cmd-1 Calmodulin, Caenorhabditis elegans

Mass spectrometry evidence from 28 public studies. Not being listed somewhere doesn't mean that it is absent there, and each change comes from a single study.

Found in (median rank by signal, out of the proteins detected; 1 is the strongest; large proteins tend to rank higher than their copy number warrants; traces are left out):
embryo [#270 of 1900 (1 study)]
whole organism [#480 of 4100 (6 studies, 85 to 1200)]
whole animal [#500 of 4300 (3 studies, 460 to 760)]
adult worm [#350 of 2100 (1 study)]
larva [#460 of 3300 (1 study)]
young adult [#570 of 4900 (3 studies, 220 to 1200)]
dauer larva [#480 of 3100 (1 study)]
whole worm [#410 of 1400 (1 study)]
whole body [#780 of 5100 (8 studies, middle half 240 to 1200)]
germline [#390 of 720 (1 study)]
L4 larva [#1000 of 3800 (2 studies, 240 to 1800)]
gonad [#960 of 2500 (1 study)]
intestine [#1100 of 2100 (1 study)]

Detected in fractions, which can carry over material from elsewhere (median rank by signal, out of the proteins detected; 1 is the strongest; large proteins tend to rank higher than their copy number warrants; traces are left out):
whole-animal lysate, soluble fraction [#190 of 4000 (1 study)]
L4 larva, mitochondria [#780 of 5900 (1 study)]
whole animal, polysomes [#700 of 2900 (1 study)]
whole-animal lysate, insoluble fraction [#770 of 2700 (1 study)]

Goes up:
added Hsp17 vs no added chaperone — soluble fraction of lysate from non-synchronized hsp-17 deletion Caenorhabditis elegans heated at 37 °C — 1.5x (n=4)
day 5 vs day 1 of adulthood, wild type — whole adult C. elegans worms — 1.8x (n=4)

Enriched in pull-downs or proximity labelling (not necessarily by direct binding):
GCN-1 pull-down vs N2 control — GFP-Trap pull-downs from Caenorhabditis elegans — 2x (n=3)

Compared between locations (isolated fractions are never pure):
gonad vs intestine, tissue pooled from five worms — Caenorhabditis elegans — 2.2x higher (n=4)

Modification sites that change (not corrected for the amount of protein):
K14 ubiquitination (diGly remnant on lysine) (O16305): rpn-6 RNAi vs empty-vector RNAi — whole day-5 adult Caenorhabditis elegans worms — 3.7x lower (n=3)
K78 ubiquitination (diGly remnant on lysine) (O16305): rpn-6 RNAi vs empty-vector RNAi — whole day-5 adult Caenorhabditis elegans worms — 3.3x higher (n=3)